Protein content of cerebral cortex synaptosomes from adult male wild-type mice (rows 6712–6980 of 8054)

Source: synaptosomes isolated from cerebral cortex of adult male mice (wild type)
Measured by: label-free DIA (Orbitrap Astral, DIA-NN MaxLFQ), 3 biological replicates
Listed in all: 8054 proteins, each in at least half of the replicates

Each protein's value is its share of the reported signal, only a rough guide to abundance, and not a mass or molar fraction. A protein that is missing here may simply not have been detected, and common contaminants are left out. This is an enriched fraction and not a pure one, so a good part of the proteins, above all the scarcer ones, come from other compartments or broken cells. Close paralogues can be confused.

Pcp4l1 (Purkinje cell protein 4-like protein 1): 1.1 ppm; Dlg5 (Disks large homolog 5): 1.1 ppm; Pomgnt1 (Protein O-linked-mannose beta-1,2-N-acetylglucosaminyltransferase 1): 1.1 ppm; Slc30a4 (Probable proton-coupled zinc antiporter SLC30A4): 1.1 ppm; Sdk1 (Protein sidekick-1): 1.1 ppm; Vhl (von Hippel-Lindau disease tumor suppressor): 1.1 ppm; Polr3a: 1.1 ppm, found in 2 of 3; Edrf1 (Erythroid differentiation-related factor 1): 1.1 ppm, found in 2 of 3; Sfr1 (Swi5-dependent recombination DNA repair protein 1 homolog): 1.1 ppm; Malsu1 (Mitochondrial assembly of ribosomal large subunit protein 1): 1.1 ppm; Irf2bp2 (Interferon regulatory factor 2-binding protein 2): 1.1 ppm; Sat2 (Thialysine N-epsilon-acetyltransferase): 1.1 ppm, found in 2 of 3; Optn (Optineurin): 1.1 ppm; Gga2 (ADP-ribosylation factor-binding protein GGA2): 1.1 ppm; Cpsf2 (Cleavage and polyadenylation specificity factor subunit 2): 1.1 ppm; Eps8l2 (Epidermal growth factor receptor kinase substrate 8-like protein 2): 1.1 ppm; Sugp2 (SURP and G-patch domain-containing protein 2): 1.1 ppm, found in 2 of 3; Zc3hc1 (Zinc finger C3HC-type protein 1): 1.1 ppm; Paf1 (RNA polymerase II-associated factor 1 homolog): 1.1 ppm, found in 2 of 3; Xab2 (Pre-mRNA-splicing factor SYF1): 1.1 ppm; Nwd1 (NACHT domain- and WD repeat-containing protein 1): 1.1 ppm; Mthfsd (Methenyltetrahydrofolate synthase domain-containing protein): 1.1 ppm; Gnpnat1 (Glucosamine 6-phosphate N-acetyltransferase): 1.1 ppm; Zc3h4 (Zinc finger CCCH domain-containing protein 4): 1.1 ppm; Arel1 (Apoptosis-resistant E3 ubiquitin protein ligase 1): 1.1 ppm; Ivns1abp (Influenza virus NS1A-binding protein homolog): 1 ppm; Notch2 (Neurogenic locus notch homolog protein 2): 1 ppm; Magee2: 1 ppm.
Casp9 (Caspase-9): 1 ppm; Il18 (Interleukin-18): 1 ppm; Dhx32 (Putative pre-mRNA-splicing factor ATP-dependent RNA helicase DHX32): 1 ppm; Ncf1 (Neutrophil cytosol factor 1): 1 ppm; Tmem259 (Membralin): 1 ppm; Fa2h (Fatty acid 2-hydroxylase): 1 ppm, found in 2 of 3; Ece1 (Endothelin-converting enzyme 1): 1 ppm; Dusp19 (Dual specificity protein phosphatase 19): 1 ppm; Trim36 (E3 ubiquitin-protein ligase Trim36): 1 ppm; Myo16 (Unconventional myosin-XVI): 1 ppm; Klhdc8b (Kelch domain-containing protein 8B): 1 ppm; Coch (Cochlin): 1 ppm; Lbr (Delta(14)-sterol reductase LBR): 1 ppm; Atp13a2 (Polyamine-transporting ATPase 13A2): 1 ppm; Bnip2 (BCL2/adenovirus E1B 19 kDa protein-interacting protein 2): 1 ppm; Bcl10 (B-cell lymphoma/leukemia 10): 1 ppm; Nfib (Nuclear factor 1 B-type): 1 ppm; Dscaml1 (Cell adhesion molecule DSCAML1): 1 ppm; Arhgap27 (Rho GTPase-activating protein 27): 1 ppm; Sidt2 (SID1 transmembrane family member 2): 1 ppm; Tmod3 (Tropomodulin-3): 1 ppm; Hmgcr (3-hydroxy-3-methylglutaryl-coenzyme A reductase): 1 ppm; Cradd (Death domain-containing protein CRADD): 1 ppm; Tm2d2 (TM2 domain-containing protein 2): 1 ppm; Mfhas1 (Malignant fibrous histiocytoma-amplified sequence 1 homolog): 1 ppm; Tmem267 (Transmembrane protein 267): 1 ppm; Gramd4 (GRAM domain-containing protein 4): 1 ppm; H1f10: 1 ppm.
Nacc1 (Nucleus accumbens-associated protein 1): 1 ppm; Dnajc18 (DnaJ homolog subfamily C member 18): 1 ppm; Mad2l1bp (MAD2L1-binding protein): 1 ppm; Arrdc1 (Arrestin domain-containing protein 1): 1 ppm; Phlda1 (Pleckstrin homology-like domain family A member 1): 1 ppm; Txnl4a (Thioredoxin-like protein 4A): 1 ppm; Herc3: 1 ppm; Rfesd (Rieske domain-containing protein): 1 ppm; Dnajc28 (DnaJ homolog subfamily C member 28): 1 ppm; Ormdl3 (ORM1-like protein 3): 1 ppm; Mrpl42 (Large ribosomal subunit protein mL42): 1 ppm; Pxk (PX domain-containing protein kinase-like protein): 1 ppm; Txnrd3 (Thioredoxin reductase 3): 1 ppm; Emc6 (ER membrane protein complex subunit 6): 1 ppm; Heph (Hephaestin): 1 ppm; Ptcd1 (Pentatricopeptide repeat-containing protein 1, mitochondrial): 1 ppm; Adck2 (Uncharacterized aarF domain-containing protein kinase 2): 1 ppm; Scn7a (Sodium channel protein type 7 subunit alpha): 1 ppm; Ormdl2 (ORM1-like protein 2): 1 ppm, found in 2 of 3; Syt4 (Synaptotagmin-4): 1 ppm; Cd2bp2 (CD2 antigen cytoplasmic tail-binding protein 2): 0.99 ppm, found in 2 of 3; Lonrf2: 0.99 ppm; Vxn (Vexin): 0.99 ppm; Lyar (Cell growth-regulating nucleolar protein): 0.99 ppm, found in 2 of 3; Tro: 0.99 ppm; Ncor1 (Nuclear receptor corepressor 1): 0.99 ppm; Cav1 (Caveolin-1): 0.99 ppm; Bfar (Bifunctional apoptosis regulator): 0.98 ppm.
Thada (tRNA (32-2'-O)-methyltransferase regulator THADA): 0.98 ppm; Acvr1c (Activin receptor type-1C): 0.98 ppm; Akap11: 0.98 ppm; Ndst1 (Bifunctional heparan sulfate N-deacetylase/N-sulfotransferase 1): 0.98 ppm; Fbxw9: 0.98 ppm; Alkbh7 (Alpha-ketoglutarate-dependent dioxygenase alkB homolog 7, mitochondrial): 0.98 ppm; Ipo8 (Importin-8): 0.97 ppm; Mettl1 (tRNA (guanine-N(7)-)-methyltransferase): 0.97 ppm; Nup98 (Nuclear pore complex protein Nup98-Nup96): 0.97 ppm; Polr2g (DNA-directed RNA polymerase II subunit RPB7): 0.97 ppm; Gpn1 (GPN-loop GTPase 1): 0.97 ppm; Glyr1 (Cytokine-like nuclear factor N-PAC): 0.97 ppm; Eif2ak4 (eIF-2-alpha kinase GCN2): 0.97 ppm; Mtmr4 (Phosphatidylinositol-3,5-bisphosphate 3-phosphatase MTMR4): 0.97 ppm, found in 2 of 3; Spryd3: 0.97 ppm; Slain2 (SLAIN motif-containing protein 2): 0.97 ppm; Pan2 (PAN2-PAN3 deadenylation complex catalytic subunit Pan2): 0.97 ppm; Arhgap45 (Rho GTPase-activating protein 45): 0.96 ppm; Las1l (Ribosomal biogenesis protein LAS1L): 0.96 ppm; Stard5 (StAR-related lipid transfer protein 5): 0.96 ppm; Stk26 (Serine/threonine-protein kinase 26): 0.96 ppm; Kctd2 (BTB/POZ domain-containing protein KCTD2): 0.96 ppm; Zmym3 (Zinc finger MYM-type protein 3): 0.96 ppm; Nfkbib (NF-kappa-B inhibitor beta): 0.96 ppm; Nfkb1 (Nuclear factor NF-kappa-B p105 subunit): 0.96 ppm; R3hdm1: 0.96 ppm; Slc24a3 (Sodium/potassium/calcium exchanger 3): 0.96 ppm; Ppp1r3d: 0.95 ppm.
Pxmp4 (Peroxisomal membrane protein 4): 0.95 ppm; Slc30a10 (Calcium/manganese antiporter SLC30A10): 0.95 ppm; Ppp4r2 (Serine/threonine-protein phosphatase 4 regulatory subunit 2): 0.95 ppm, found in 2 of 3; Foxj3 (Forkhead box protein J3): 0.95 ppm; Rab32 (Ras-related protein Rab-32): 0.95 ppm; Rwdd4 (RWD domain-containing protein 4): 0.95 ppm; Tgs1 (Trimethylguanosine synthase): 0.95 ppm; Trmt2a (tRNA (uracil-5-)-methyltransferase homolog A): 0.95 ppm; Ppip5k2 (Inositol hexakisphosphate and diphosphoinositol-pentakisphosphate kinase 2): 0.94 ppm; Rhbdl1 (Rhomboid-related protein 1): 0.94 ppm; Ambra1 (Activating molecule in BECN1-regulated autophagy protein 1): 0.94 ppm; Pcdhb14 (Protocadherin beta-14): 0.94 ppm; Tmem38b (Trimeric intracellular cation channel type B): 0.94 ppm; Fxn (Frataxin, mitochondrial): 0.94 ppm; Gbp7 (Guanylate-binding protein 7): 0.94 ppm; Sugct (Succinyl-CoA:glutarate CoA-transferase): 0.94 ppm; Dnaaf5 (Dynein axonemal assembly factor 5): 0.94 ppm; Ift46 (Intraflagellar transport protein 46 homolog): 0.94 ppm; Otof (Otoferlin): 0.94 ppm; Fgfr2 (Fibroblast growth factor receptor 2): 0.93 ppm; Hpf1 (Histone PARylation factor 1): 0.93 ppm; Tmem185a (Transmembrane protein 185A): 0.93 ppm; Mblac1 (Metallo-beta-lactamase domain-containing protein 1): 0.93 ppm; Parn (Poly(A)-specific ribonuclease PARN): 0.93 ppm; Pdzd4 (PDZ domain-containing protein 4): 0.93 ppm; Ctdsp1 (Carboxy-terminal domain RNA polymerase II polypeptide A small phosphatase 1): 0.93 ppm; Mzt2 (Mitotic-spindle organizing protein 2): 0.93 ppm; Zfyve28 (Lateral signaling target protein 2 homolog): 0.93 ppm.
Ift56 (Intraflagellar transport protein 56): 0.93 ppm; Hypk (Huntingtin-interacting protein K): 0.92 ppm; Tab2 (TGF-beta-activated kinase 1 and MAP3K7-binding protein 2): 0.92 ppm, found in 2 of 3; Tspan6 (Tetraspanin-6): 0.92 ppm; Nkrf (NF-kappa-B-repressing factor): 0.92 ppm, found in 2 of 3; Asic4 (Acid-sensing ion channel 4): 0.92 ppm; Idua (Alpha-L-iduronidase): 0.92 ppm; Cox18 (Cytochrome c oxidase assembly protein COX18, mitochondrial): 0.92 ppm; Ptpro (Receptor-type tyrosine-protein phosphatase O): 0.92 ppm; Fam114a1 (Protein Noxp20): 0.91 ppm; Psmg3 (Proteasome assembly chaperone 3): 0.91 ppm; Igdcc4 (Immunoglobulin superfamily DCC subclass member 4): 0.91 ppm; Sparc (SPARC): 0.91 ppm; Scyl3 (Protein-associating with the carboxyl-terminal domain of ezrin): 0.91 ppm; Nicn1 (Nicolin-1): 0.91 ppm; Phactr4 (Phosphatase and actin regulator 4): 0.91 ppm; Borcs7 (BLOC-1-related complex subunit 7): 0.9 ppm; Bloc1s1 (Biogenesis of lysosome-related organelles complex 1 subunit 1): 0.9 ppm; Cd68 (Macrosialin): 0.9 ppm, found in 2 of 3; Slc2a6 (Solute carrier family 2, facilitated glucose transporter member 6): 0.9 ppm; Nuak1 (NUAK family SNF1-like kinase 1): 0.9 ppm; Scap (Sterol regulatory element-binding protein cleavage-activating protein): 0.9 ppm; Nfkb2 (Nuclear factor NF-kappa-B p100 subunit): 0.89 ppm; Apbb3 (Amyloid-beta A4 precursor protein-binding family B member 3): 0.89 ppm; Ogfod2 (2-oxoglutarate and iron-dependent oxygenase domain-containing protein 2): 0.89 ppm; Psmg4 (Proteasome assembly chaperone 4): 0.89 ppm; Chpt1 (Cholinephosphotransferase 1): 0.89 ppm; Ift140 (Intraflagellar transport protein 140 homolog): 0.89 ppm.
Fbxo27 (F-box only protein 27): 0.89 ppm; Pan3 (PAN2-PAN3 deadenylation complex subunit Pan3): 0.88 ppm; Tulp3 (Tubby-related protein 3): 0.88 ppm; Zfand6 (AN1-type zinc finger protein 6): 0.88 ppm; Lratd1 (Protein LRATD1): 0.88 ppm; Hsf1 (Heat shock factor protein 1): 0.88 ppm, found in 2 of 3; Tmem242 (Transmembrane protein 242): 0.88 ppm; Snupn (Snurportin-1): 0.87 ppm; Ift74 (Intraflagellar transport protein 74 homolog): 0.87 ppm; Pcbp4 (Poly(rC)-binding protein 4): 0.87 ppm; Sec22a (Vesicle-trafficking protein SEC22a): 0.87 ppm; Synj2 (Synaptojanin-2): 0.87 ppm; Polr2i (DNA-directed RNA polymerase II subunit RPB9): 0.87 ppm; Iws1 (Protein IWS1 homolog): 0.86 ppm, found in 2 of 3; Mettl15 (12S rRNA N(4)-cytidine methyltransferase METTL15): 0.86 ppm; Sh3pxd2b (SH3 and PX domain-containing protein 2B): 0.86 ppm; Qtrt2 (Queuine tRNA-ribosyltransferase accessory subunit 2): 0.86 ppm; Dhfr (Dihydrofolate reductase): 0.86 ppm; Prkd1 (Serine/threonine-protein kinase D1): 0.86 ppm; Sirt4 (NAD-dependent protein lipoamidase sirtuin-4, mitochondrial): 0.86 ppm; Tubgcp6 (Gamma-tubulin complex component 6): 0.86 ppm; Ccdc32 (Coiled-coil domain-containing protein 32): 0.86 ppm; Pcnx1 (Pecanex-like protein 1): 0.86 ppm; Ankrd52 (Serine/threonine-protein phosphatase 6 regulatory ankyrin repeat subunit C): 0.86 ppm, found in 2 of 3; Usp45 (Ubiquitin carboxyl-terminal hydrolase 45): 0.86 ppm; Cant1 (Soluble calcium-activated nucleotidase 1): 0.85 ppm; Acy3 (N-acyl-aromatic-L-amino acid amidohydrolase (carboxylate-forming)): 0.85 ppm; Tusc1 (Tumor suppressor candidate gene 1 protein homolog): 0.85 ppm, found in 2 of 3.
Smarce1 (SWI/SNF-related matrix-associated actin-dependent regulator of chromatin subfamily E member 1): 0.84 ppm; Rnaset2a/Rnaset2b (Ribonuclease T2-A): 0.84 ppm; Fam53c (Protein FAM53C): 0.84 ppm; Rgl1 (Ral guanine nucleotide dissociation stimulator-like 1): 0.84 ppm; Nhsl1 (NHS-like protein 1): 0.84 ppm; Syt9 (Synaptotagmin-9): 0.84 ppm; Crebbp (Histone lysine acetyltransferase CREBBP): 0.84 ppm; Slc35a2 (UDP-galactose translocator): 0.84 ppm; Mocs1 (Molybdenum cofactor biosynthesis protein 1): 0.84 ppm; Slit3 (Slit homolog 3 protein): 0.84 ppm; Arhgap6 (Rho GTPase-activating protein 6): 0.83 ppm; Cbr2 (Carbonyl reductase [NADPH] 2): 0.83 ppm; Plekhf1 (Pleckstrin homology domain-containing family F member 1): 0.83 ppm; Polr2a (DNA-directed RNA polymerase II subunit RPB1): 0.83 ppm; Tor1aip2: 0.83 ppm; Nek6 (Serine/threonine-protein kinase Nek6): 0.83 ppm; Trpc1 (Short transient receptor potential channel 1): 0.83 ppm; Kank1 (KN motif and ankyrin repeat domains 1): 0.82 ppm; Sumf2 (Inactive C-alpha-formylglycine-generating enzyme 2): 0.82 ppm; Cic (Protein capicua homolog): 0.82 ppm; Rnf20 (E3 ubiquitin-protein ligase BRE1A): 0.82 ppm; Asah2 (Neutral ceramidase): 0.82 ppm; Dpp4 (Dipeptidyl peptidase 4): 0.82 ppm; Gnptg (N-acetylglucosamine-1-phosphotransferase subunit gamma): 0.82 ppm, found in 2 of 3; Cttnbp2nl (CTTNBP2 N-terminal-like protein): 0.82 ppm; Tmbim1 (Protein lifeguard 3): 0.81 ppm; H2-K1: 0.81 ppm; Kctd5 (BTB/POZ domain-containing protein KCTD5): 0.81 ppm.
Orai1 (Calcium release-activated calcium channel protein 1): 0.81 ppm; Fggy (FGGY carbohydrate kinase domain-containing protein): 0.81 ppm; Plod3 (Multifunctional procollagen lysine hydroxylase and glycosyltransferase LH3): 0.81 ppm; Dscam (Cell adhesion molecule DSCAM): 0.81 ppm; Josd2 (Josephin-2): 0.81 ppm; Dyrk2 (Dual specificity tyrosine-phosphorylation-regulated kinase 2): 0.8 ppm; Kcnh5 (Voltage-gated delayed rectifier potassium channel KCNH5): 0.8 ppm; Mid2 (Probable E3 ubiquitin-protein ligase MID2): 0.8 ppm; Asb3 (Ankyrin repeat and SOCS box protein 3): 0.8 ppm; Ttc17 (Tetratricopeptide repeat protein 17): 0.8 ppm; Togaram1 (TOG array regulator of axonemal microtubules protein 1): 0.8 ppm; Cpsf1 (Cleavage and polyadenylation specificity factor subunit 1): 0.8 ppm; Chd5 (Chromodomain-helicase-DNA-binding protein 5): 0.8 ppm; Ighg1: 0.8 ppm; Hectd2 (Probable E3 ubiquitin-protein ligase HECTD2): 0.8 ppm; Camkmt (Calmodulin-lysine N-methyltransferase): 0.8 ppm; Nxn (Nucleoredoxin): 0.8 ppm; Rnf41 (E3 ubiquitin-protein ligase NRDP1): 0.8 ppm; Alkbh5 (RNA demethylase ALKBH5): 0.79 ppm; Slc27a3 (Long-chain fatty acid transport protein 3): 0.79 ppm; Mthfsl: 0.79 ppm; Crip1 (Cysteine-rich protein 1): 0.79 ppm, found in 2 of 3; Xrcc4 (DNA repair protein XRCC4): 0.79 ppm; Bud31 (Protein BUD31 homolog): 0.79 ppm; Dnaaf10 (Dynein axonemal assembly factor 10): 0.79 ppm; Tifa (TRAF-interacting protein with FHA domain-containing protein A): 0.79 ppm, found in 2 of 3; Dcun1d5 (DCN1-like protein 5): 0.79 ppm; Sap30bp (SAP30-binding protein): 0.79 ppm, found in 2 of 3.
Tmem130 (Transmembrane protein 130): 0.79 ppm; Gpr26 (G-protein coupled receptor 26): 0.79 ppm; Notch1 (Neurogenic locus notch homolog protein 1): 0.78 ppm; Cwf19l1 (CWF19-like protein 1): 0.78 ppm; Tp53bp2 (Apoptosis-stimulating of p53 protein 2): 0.78 ppm; Rtl8c: 0.77 ppm; Tmem201 (Transmembrane protein 201): 0.77 ppm, found in 2 of 3; Trak1 (Trafficking kinesin-binding protein 1): 0.77 ppm; Nup107 (Nuclear pore complex protein Nup107): 0.77 ppm; Pex13 (Peroxisomal membrane protein PEX13): 0.77 ppm; Capg (Macrophage-capping protein): 0.77 ppm; Echdc3 (Enoyl-CoA hydratase domain-containing protein 3, mitochondrial): 0.77 ppm; Prpf39 (Pre-mRNA-processing factor 39): 0.77 ppm; Fcer1g (High affinity immunoglobulin epsilon receptor subunit gamma): 0.77 ppm; Bag3 (BAG family molecular chaperone regulator 3): 0.77 ppm; Pcdhga10: 0.76 ppm; Dync2li1 (Cytoplasmic dynein 2 light intermediate chain 1): 0.76 ppm.